hemN, Coproporphyrinogen-III oxidase in Pseudomonas putida

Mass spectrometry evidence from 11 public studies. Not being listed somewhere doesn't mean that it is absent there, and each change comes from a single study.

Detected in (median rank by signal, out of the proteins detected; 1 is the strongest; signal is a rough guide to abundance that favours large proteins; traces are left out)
  cultured cells; no. 500 of 1900 (10 studies, middle half 270 to 700)

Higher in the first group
  gacA deletion vs parent strain [engineered Pseudomonas putida KT2440 strain 2162 cells]: 2.9× (n=4)
  evolved strain LSM1 vs parental strain JE3692, both in glucose minimal medium [cells of engineered Pseudomonas putida KT2440 strains]: 9.7× (n=4)
  0.2 mM NaF vs no NaF in crcB deletion [Pseudomonas putida KT2440 cells in early exponential growth]: 4.5× (n=3)
  50 uM PQQ vs DMSO, start-phase culture [Pseudomonas putida KT2440 cells]: 2× (n=4)

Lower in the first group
  p-coumarate added to D-alanine and L-malate vs D-alanine and L-malate alone [engineered Pseudomonas putida KT2440 strain grown in M9 minimal medium]: 2.3× (n=3)
  isoprenol vs no isoprenol [Pseudomonas putida KT2440 strain HGL0496 cultured in M9 glucose medium]: 6.2× (n=3)
  isoprenol vs no isoprenol [Pseudomonas putida KT2440 strain HGL0500 cultured in M9 glucose medium]: 8.7× (n=3)
  isoprenol vs no isoprenol [Pseudomonas putida KT2440 strain HGL0638 cultured in M9 glucose medium]: 8.7× (n=3)
  isoprenol vs no isoprenol [Pseudomonas putida KT2440 strain HGL0640 cultured in M9 glucose medium]: 2.3× (n=3)
  24 h vs 8 h in deepwell plates [Pseudomonas putida KT2440 engineered strain 2595]: 1.5× (n=3)
  48 h vs 8 h in deepwell plates [Pseudomonas putida KT2440 engineered strain 2595]: 1.6× (n=3)
  48 h vs 8 h in tubes [Pseudomonas putida KT2440 engineered strain 2595]: 1.9× (n=3)

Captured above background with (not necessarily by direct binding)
  PQQ2 probe vs native PQQ [Pseudomonas putida KT2440 cells labeled in situ and enriched on streptavidin]: 2.1× (n=4)
  PQQ4 probe vs native PQQ [Pseudomonas putida KT2440 cells labeled in situ and enriched on streptavidin]: 2.1× (n=4)